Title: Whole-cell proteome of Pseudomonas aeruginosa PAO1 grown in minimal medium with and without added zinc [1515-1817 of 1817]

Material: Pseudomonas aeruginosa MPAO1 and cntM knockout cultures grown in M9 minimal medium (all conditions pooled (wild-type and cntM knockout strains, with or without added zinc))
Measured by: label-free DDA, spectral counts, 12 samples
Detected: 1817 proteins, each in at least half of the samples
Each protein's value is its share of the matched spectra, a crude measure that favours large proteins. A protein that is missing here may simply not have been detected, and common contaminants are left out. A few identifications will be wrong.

rank	gene or accession	description	amount (ppm)	seen in
1515	NP_251760.1	hypothetical protein PA3070	27	7/12
1516	NP_249153.2	hypothetical protein PA0462	27	9/12
1517	NP_252041.1	protein FlgM	27	10/12
1518	NP_250710.1	transcriptional regulator	27	10/12
1519	NP_251129.1	hypothetical protein PA2439	27	6/12
1520	nmoA	Nitronate monooxygenase	27	8/12
1521	NP_250588.1	hypothetical protein PA1897	27	8/12
1522	NP_252758.1	hypothetical protein PA4069	27	10/12
1523	NP_254054.1	phosphate ABC transporter permease	27	9/12
1524	ureC	Urease subunit alpha	27	12/12
1525	NP_251008.1	hypothetical protein PA2318	27	11/12
1526	NP_249624.1	23S rRNA (uracil(1939)-C(5))-methyltransferase RlmD	27	9/12
1527	PA0394	Pyridoxal phosphate homeostasis protein	27	10/12
1528	NP_250687.1	acetoacetyl-CoA synthetase	27	9/12
1529	NP_253011.1	hypothetical protein PA4321	27	10/12
1530	NP_254020.1	hypothetical protein PA5333	27	8/12
1531	NP_252144.1	acyl-CoA thiolase	27	9/12
1532	NP_251932.1	lipid A biosynthesis lauroyl acyltransferase	27	10/12
1533	NP_249757.1	short-chain dehydrogenase	26	9/12
1534	NP_252092.1	hypothetical protein PA3402	26	10/12
1535	NP_251994.1	hypothetical protein PA3304	26	11/12
1536	NP_250481.1	hypothetical protein PA1790	26	9/12
1537	NP_249010.1	hypothetical protein PA0319	26	9/12
1538	NP_252541.1	hypothetical protein PA3852	26	8/12
1539	NP_252294.1	response regulator ErdR	26	10/12
1540	NP_251446.1	hypothetical protein PA2756	26	9/12
1541	glpD	Glycerol-3-phosphate dehydrogenase	26	8/12
1542	NP_252428.1	sodium/hydrogen antiporter	26	9/12
1543	NP_253955.1	magnesium/cobalt transporter	26	9/12
1544	PA5225	UPF0149 protein PA5225	26	8/12
1545	NP_250548.1	hypothetical protein PA1857	25	6/12
1546	NP_251055.1	hypothetical protein PA2365	25	7/12
1547	NP_248795.1	cytochrome C oxidase subunit II	25	6/12
1548	surE	5'-nucleotidase SurE	25	9/12
1549	folE1	GTP cyclohydrolase 1 1	25	9/12
1550	usg	USG-1 protein homolog	25	9/12
1551	NP_253695.1	hypothetical protein PA5008	25	9/12
1552	NP_250640.1	ribokinase	25	8/12
1553	NP_252331.1	amino acid permease	25	7/12
1554	NP_252360.1	hypothetical protein PA3670	25	11/12
1555	NP_249056.1	hypothetical protein PA0365	24	10/12
1556	NP_250507.1	DNA polymerase III subunit epsilon	24	8/12
1557	NP_250489.1	two-component sensor ParS	24	9/12
1558	NP_250520.1	hypothetical protein PA1829	24	9/12
1559	NP_253875.1	3-hydroxyacyl-CoA dehydrogenase	24	9/12
1560	NP_249241.1	hypothetical protein PA0550	24	8/12
1561	NP_250427.1	acetyl-CoA acetyltransferase	24	8/12
1562	eco	Ecotin	24	9/12
1563	NP_250267.1	3-hydroxyisobutyrate dehydrogenase	24	11/12
1564	ihfA	Integration host factor subunit alpha	24	8/12
1565	NP_248976.1	hypothetical protein PA0285	24	8/12
1566	NP_253863.1	ADP-ribose diphosphatase NudE	24	7/12
1567	cobN	Aerobic cobaltochelatase subunit CobN	24	7/12
1568	NP_249233.1	hypothetical protein PA0542	24	11/12
1569	NP_249777.1	flagellar hook-associated protein FlgK	24	9/12
1570	NP_249146.1	ATP-dependent RNA helicase DbpA	24	7/12
1571	NP_250314.1	hypothetical protein PA1623	24	7/12
1572	NP_253699.1	heptosyltransferase II	24	9/12
1573	PA3623	Lipoprotein NlpD/LppB homolog	23	8/12
1574	amiE	Aliphatic amidase	23	8/12
1575	NP_250616.1	hypothetical protein PA1926	23	9/12
1576	NP_251125.1	cation-transporting P-type ATPase	23	7/12
1577	rsmB	Ribosomal RNA small subunit methyltransferase B	23	9/12
1578	NP_250927.1	biofilm formation protein PslG	23	9/12
1579	NP_252402.1	spermidine dehydrogenase SpdH	23	11/12
1580	tsaD	tRNA N6-adenosine threonylcarbamoyltransferase	23	9/12
1581	NP_253352.1	molybdopterin biosynthesis protein MoeB	23	9/12
1582	NP_251226.1	phosphatidate cytidylyltransferase	22	9/12
1583	NP_252000.1	hypothetical protein PA3310	22	9/12
1584	NP_249152.1	acyltransferase	22	10/12
1585	NP_251212.1	outer membrane protein CzcC	22	10/12
1586	NP_250704.1	methylcrotonyl-CoA carboxylase subunit beta	22	8/12
1587	tagJ	Type VI secretion system accessory component TagJ	22	8/12
1588	NP_248862.1	hypothetical protein PA0172	22	10/12
1589	fleR	Response regulator protein FleR	22	9/12
1590	NP_250499.1	ABC transporter permease	22	10/12
1591	NP_249110.1	16S ribosomal RNA methyltransferase RsmE	22	8/12
1592	NP_253601.1	transcriptional regulator	22	9/12
1593	NP_249227.1	hypothetical protein PA0536	22	7/12
1594	NP_253413.1	two-component sensor CbrA	22	8/12
1595	NP_249036.1	hypothetical protein PA0345	22	9/12
1596	arnC	Undecaprenyl-phosphate 4-deoxy-4-formamido-L-arabinose transferase	22	9/12
1597	mutM	Formamidopyrimidine-DNA glycosylase	22	9/12
1598	NP_249898.1	glutathione-regulated potassium-efflux system protein KefB	21	10/12
1599	NP_252724.1	hypothetical protein PA4035	21	8/12
1600	NP_248986.1	polyamine binding protein	21	8/12
1601	NP_251561.1	hypothetical protein PA2871	21	8/12
1602	NP_253704.1	hypothetical protein PA5017	21	8/12
1603	NP_252391.1	two-component response regulator	21	8/12
1604	NP_251809.2	hypothetical protein PA3119	21	8/12
1605	cca	Multifunctional CCA protein	21	9/12
1606	NP_253368.1	hypothetical protein PA4679	21	9/12
1607	NP_251875.1	hypothetical protein PA3185	21	8/12
1608	tsi7	Immune protein Tsi7	20	6/12
1609	copI	Copper-resistant cuproprotein CopI	20	8/12
1610	cdsA	Phosphatidate cytidylyltransferase	20	8/12
1611	dgt2	Deoxyguanosinetriphosphate triphosphohydrolase-like protein	20	7/12
1612	NP_252501.1	iron-binding protein IscA	20	6/12
1613	NP_248764.1	serine/threonine protein kinase PpkA	20	6/12
1614	NP_250143.1	flagellar biosynthesis protein FlhA	20	9/12
1615	aroE	Shikimate dehydrogenase (NADP(+))	20	7/12
1616	NP_254000.1	omega amino acid--pyruvate transaminase	20	7/12
1617	NP_252216.1	hypothetical protein PA3526	20	9/12
1618	NP_251653.1	hypothetical protein PA2963	20	6/12
1619	NP_253182.1	hypothetical protein PA4492	20	8/12
1620	tssF1	Type VI secretion system component TssF1	20	6/12
1621	cmoA	Carboxy-S-adenosyl-L-methionine synthase	20	6/12
1622	ccmH	Cytochrome c-type biogenesis protein CcmH	20	9/12
1623	NP_253071.1	two-component response regulator	20	7/12
1624	xseA	Exodeoxyribonuclease 7 large subunit	20	8/12
1625	NP_251487.1	hypothetical protein PA2797	20	7/12
1626	NP_251630.1	acyl-CoA thiolase	19	9/12
1627	NP_253886.1	protein AmgS	19	7/12
1628	NP_249706.1	transcriptional regulator	19	8/12
1629	NP_253207.1	hypothetical protein PA4517	19	8/12
1630	NP_252516.1	hypothetical protein PA3827	18	8/12
1631	NP_251215.1	hypothetical protein PA2525	18	9/12
1632	NP_253009.1	hypothetical protein PA4319	18	9/12
1633	NP_252368.1	transcriptional regulator	18	9/12
1634	NP_253077.1	phage exclusion suppressor FxsA	18	8/12
1635	NP_253475.1	transcriptional regulator	18	9/12
1636	thiE	Thiamine-phosphate synthase	18	6/12
1637	liuE	3-hydroxy-3-isohexenylglutaryl-CoA/hydroxy-methylglutaryl-CoA lyase	18	9/12
1638	NP_249224.1	transcriptional regulator	18	9/12
1639	NP_251273.1	sensor/response regulator hybrid protein	18	8/12
1640	NP_250212.1	guanine deaminase	18	8/12
1641	NP_251244.1	short-chain dehydrogenase	18	7/12
1642	NP_252029.1	patatin-like protein	18	8/12
1643	NP_253653.1	hypothetical protein PA4966	18	8/12
1644	NP_253405.1	hypothetical protein PA4717	18	7/12
1645	NP_249582.1	hypothetical protein PA0891	18	9/12
1646	NP_252257.1	oxidoreductase	18	8/12
1647	YP_003933610.1	cytochrome C oxidase cbb3-type subunit CcoQ	18	7/12
1648	NP_250151.1	flagellar motor protein	18	8/12
1649	NP_253063.1	hypothetical protein PA4373	17	8/12
1650	NP_254137.1	ABC transporter	17	8/12
1651	NP_248861.1	hypothetical protein PA0171	17	8/12
1652	NP_252874.1	transcriptional regulator	17	8/12
1653	NP_249291.1	two-component sensor	17	9/12
1654	NP_252638.1	hypothetical protein PA3949	17	8/12
1655	bauA	Beta-alanine--pyruvate aminotransferase	17	11/12
1656	NP_252116.1	enoyl-CoA hydratase	17	9/12
1657	NP_253184.1	sensor histidine kinase RoxS	17	7/12
1658	NP_248761.1	hypothetical protein PA0071	17	7/12
1659	NP_252025.1	hypothetical protein PA3335	17	6/12
1660	NP_253191.1	glycine-glutamate dipeptide porin OpdP	17	8/12
1661	rbfA	Ribosome-binding factor A	17	6/12
1662	truD	tRNA pseudouridine synthase D	17	7/12
1663	recR	Recombination protein RecR	17	7/12
1664	NP_251579.1	citronellyl-CoA dehydrogenase	17	6/12
1665	NP_249120.1	hypothetical protein PA0429	17	7/12
1666	NP_249109.1	hypothetical protein PA0418	17	7/12
1667	trmD	tRNA (guanine-N(1)-)-methyltransferase	17	6/12
1668	NP_249641.1	arsenate reductase	17	7/12
1669	NP_252375.1	hypothetical protein PA3685	17	7/12
1670	NP_252663.1	lost adherence sensor LadS	16	6/12
1671	PA4010	Putative 3-methyladenine DNA glycosylase	16	7/12
1672	NP_252002.1	3-hydroxyisobutyrate dehydrogenase	16	8/12
1673	NP_250587.1	hypothetical protein PA1896	16	6/12
1674	NP_252305.1	hypothetical protein PA3615	16	7/12
1675	NP_253438.1	dihydropteroate synthase	16	6/12
1676	PA2980	UPF0434 protein PA2980	16	8/12
1677	NP_249778.1	flagellar hook-associated protein FlgL	16	8/12
1678	hscB	Co-chaperone protein HscB homolog	16	7/12
1679	lasR	Transcriptional activator protein LasR	16	7/12
1680	NP_251321.1	acetyltransferase	16	6/12
1681	NP_251173.1	hypothetical protein PA2483	16	10/12
1682	NP_251219.1	hypothetical protein PA2529	15	7/12
1683	xcpS	Type II secretion system protein F	15	11/12
1684	NP_250120.1	cation-transporting P-type ATPase	15	7/12
1685	NP_253457.1	transcriptional regulator	15	8/12
1686	dusB	tRNA-dihydrouridine synthase B	15	8/12
1687	NP_249650.1	hypothetical protein PA0959	15	8/12
1688	anmK	Anhydro-N-acetylmuramic acid kinase	15	6/12
1689	NP_249879.1	hypothetical protein PA1188	15	7/12
1690	NP_250942.1	AGCS sodium/alanine/glycine symporter	15	7/12
1691	hisI	Phosphoribosyl-AMP cyclohydrolase	15	7/12
1692	NP_254133.1	hypothetical protein PA5446	15	6/12
1693	NP_251466.1	hypothetical protein PA2776	15	7/12
1694	NP_249700.1	hypothetical protein PA1009	15	8/12
1695	NP_249201.1	uroporphyrin-III C-methyltransferase	15	6/12
1696	NP_253068.1	hypothetical protein PA4378	15	6/12
1697	NP_250345.1	aminotransferase	15	8/12
1698	NP_253269.1	hypothetical protein PA4579	15	8/12
1699	NP_252450.1	N-acetyl-D-glucosamine phosphotransferase system transporter	15	7/12
1700	NP_250708.1	multidrug efflux protein	15	8/12
1701	NP_249348.1		15	7/12
1702	NP_249292.1	two-component response regulator	15	7/12
1703	NP_250508.1	hypothetical protein PA1817	15	7/12
1704	NP_250634.1	hypothetical protein PA1944	15	6/12
1705	NP_250584.1	hypothetical protein PA1893	15	6/12
1706	NP_250880.1	hypothetical protein PA2190	15	6/12
1707	NP_248916.1	transcriptional regulator	14	6/12
1708	dxr	1-deoxy-D-xylulose 5-phosphate reductoisomerase	14	6/12
1709	NP_250451.1	transcriptional regulator	14	7/12
1710	NP_253196.1	peptide ABC transporter ATP-binding protein	14	7/12
1711	NP_252631.1	acyl-CoA thioesterase II	14	6/12
1712	NP_254143.1	hypothetical protein PA5456	14	7/12
1713	NP_249406.1	hypothetical protein PA0715	14	9/12
1714	NP_254151.1	hypothetical protein PA5464	14	9/12
1715	NP_253836.1	hypothetical protein PA5149	14	8/12
1716	NP_249567.1	transcriptional regulator	14	8/12
1717	NP_249218.1	transcriptional regulator Dnr	14	8/12
1718	NP_252692.1	penicillin-binding protein 2	14	8/12
1719	NP_249177.1	serine/threonine protein kinase	14	7/12
1720	NP_251267.1	transcriptional regulator	14	8/12
1721	NP_251220.1	hypothetical protein PA2530	13	7/12
1722	murB	UDP-N-acetylenolpyruvoylglucosamine reductase	13	7/12
1723	NP_253212.1	N-acetyl-anhydromuranmyl-L-alanine amidase	13	7/12
1724	NP_249047.1	hypothetical protein PA0356	13	7/12
1725	NP_250639.1	ribose operon repressor RbsR	13	7/12
1726	NP_252422.1	hypothetical protein PA3733	13	7/12
1727	NP_253841.1	ABC transporter permease	13	6/12
1728	xcpR	Type II secretion system protein E	13	6/12
1729	NP_250045.1	hypothetical protein PA1354	13	8/12
1730	selA	L-seryl-tRNA(Sec) selenium transferase	13	6/12
1731	NP_253195.1	ABC transporter ATP-binding protein	13	7/12
1732	NP_249426.1	hypothetical protein PA0735	13	7/12
1733	NP_249913.1	membrane-bound lytic murein transglycosylase A	13	6/12
1734	mucA	Sigma factor AlgU negative regulatory protein	13	7/12
1735	NP_252385.1	hypothetical protein PA3695	13	6/12
1736	NP_250583.1	hypothetical protein PA1892	13	7/12
1737	NP_254250.1	chromosome partitioning protein Soj	12	6/12
1738	NP_253715.1	hypothetical protein PA5028	12	6/12
1739	NP_253685.1	hypothetical protein PA4998	12	6/12
1740	ctpH	Methyl-accepting chemotaxis protein CtpH	12	7/12
1741	dctA2	C4-dicarboxylate transport protein 2	12	8/12
1742	NP_253983.1	ATP-dependent DNA helicase Rep	12	7/12
1743	NP_250692.1	hypothetical protein PA2002	12	8/12
1744	NP_250993.1	protein AmbD	12	7/12
1745	NP_253809.1	hypothetical protein PA5122	12	7/12
1746	rnc	Ribonuclease 3	12	8/12
1747	xseB	Exodeoxyribonuclease 7 small subunit	12	6/12
1748	NP_250789.1	short-chain dehydrogenase	12	8/12
1749	NP_251243.1	acyl-CoA thiolase	11	7/12
1750	NP_251892.1	hypothetical protein PA3202	11	8/12
1751	NP_251483.1	hypothetical protein PA2793	11	6/12
1752	NP_253642.1	hypothetical protein PA4955	11	8/12
1753	tsi3	Immune protein Tsi3	11	6/12
1754	glpE	Thiosulfate sulfurtransferase GlpE	11	7/12
1755	NP_251608.1	short-chain dehydrogenase	11	7/12
1756	NP_253243.1	type 4 fimbrial biogenesis protein PilX	11	7/12
1757	NP_252637.1	two-component response regulator RocA1	11	7/12
1758	NP_250339.1	oxidoreductase	11	8/12
1759	NP_252973.1	exodeoxyribonuclease V subunit alpha	11	6/12
1760	NP_249035.1	hypothetical protein PA0344	11	7/12
1761	PA4445	GTP cyclohydrolase 1 type 2 homolog	11	6/12
1762	NP_248941.1	hypothetical protein PA0250	11	6/12
1763	NP_252504.1	HTH-type transcriptional regulator	11	6/12
1764	NP_250302.1	sensor/response regulator hybrid protein	11	6/12
1765	NP_252564.1	respiratory nitrate reductase subunit alpha	11	7/12
1766	NP_251967.1	short-chain dehydrogenase	11	6/12
1767	mnmE	tRNA modification GTPase MnmE	11	6/12
1768	NP_248805.1	hypothetical protein PA0115	10	7/12
1769	NP_254228.1	dihydroorotase	9.9	6/12
1770	NP_249250.1	hypothetical protein PA0559	9.9	6/12
1771	PA3649	Putative zinc metalloprotease PA3649	9.8	6/12
1772	NP_251991.1	hypothetical protein PA3301	9.8	6/12
1773	NP_248701.1	lipid A biosynthesis lauroyl acyltransferase	9.3	6/12
1774	NP_251242.1	acyl-CoA dehydrogenase	9.2	7/12
1775	dctA1	C4-dicarboxylate transport protein 1	9.2	6/12
1776	NP_251385.1	hypothetical protein PA2695	9.2	7/12
1777	NP_253065.1	multidrug efflux protein	9.2	6/12
1778	NP_251763.1	hypothetical protein PA3073	9.2	6/12
1779	mmsA	Methylmalonate-semialdehyde dehydrogenase [acylating]	9.2	6/12
1780	NP_251355.1	anaerobic nitric oxide reductase transcriptional regulator	9.2	7/12
1781	NP_252976.1	hypothetical protein PA4286	9.2	6/12
1782	pncB2	Nicotinate phosphoribosyltransferase 2	9.2	6/12
1783	NP_251746.1	hypothetical protein PA3056	9.1	6/12
1784	betI	HTH-type transcriptional regulator BetI	9.1	7/12
1785	NP_251936.1	pseudouridine synthase	9.1	6/12
1786	NP_253694.1	hypothetical protein PA5007	9.1	7/12
1787	NP_249542.1	hypothetical protein PA0851	9.1	7/12
1788	NP_249708.1	pimeloyl-CoA synthetase	9.1	7/12
1789	lasI	Acyl-homoserine-lactone synthase	9.1	6/12
1790	NP_250200.1	hypothetical protein PA1509	9.1	6/12
1791	NP_254099.1	hypothetical protein PA5412	9.1	6/12
1792	NP_248934.1	transcriptional regulator	9.1	7/12
1793	NP_252155.1	hypothetical protein PA3465	9.1	6/12
1794	NP_249638.1	DNA replication initiation factor	8.1	6/12
1795	NP_253188.1	metallopeptidase	8.1	6/12
1796	NP_250132.1	hypothetical protein PA1441	8.1	6/12
1797	NP_252160.1	hypothetical protein PA3470	8.1	6/12
1798	NP_253527.1	translation initiation factor Sui1	8.1	6/12
1799	NP_251419.1	hypothetical protein PA2729	8	6/12
1800	NP_249617.1	hypothetical protein PA0926	7.5	6/12
1801	NP_253311.1	oxidoreductase	7.4	6/12
1802	NP_248804.1	cytochrome c oxidase assembly protein SenC	7.4	6/12
1803	NP_251232.1	hypothetical protein PA2542	7.4	6/12
1804	NP_250064.1	3-oxoacyl-ACP synthase	7.4	6/12
1805	NP_249988.1	metal transporter	7.4	6/12
1806	NP_254032.1	ATP-dependent DNA helicase RecG	7.4	6/12
1807	NP_249525.1	acyltransferase	7.4	6/12
1808	betB	NAD/NADP-dependent betaine aldehyde dehydrogenase	7.4	6/12
1809	NP_252650.1	ATP-dependent helicase	7.3	6/12
1810	NP_253273.1	hypothetical protein PA4583	7.3	6/12
1811	NP_252185.1	endonuclease III	7.3	6/12
1812	phnC1	Phosphonates import ATP-binding protein PhnC 1	7.3	6/12
1813	NP_253010.1	hypothetical protein PA4320	7.3	6/12
1814	lptA	1-acyl-sn-glycerol-3-phosphate acyltransferase	7.3	6/12
1815	ubiC	Probable chorismate pyruvate-lyase	7.3	6/12
1816	NP_253882.1	heat shock protein	7.3	6/12
1817	NP_253923.1	CDP-6-deoxy-delta-3,4-glucoseen reductase	7.3	6/12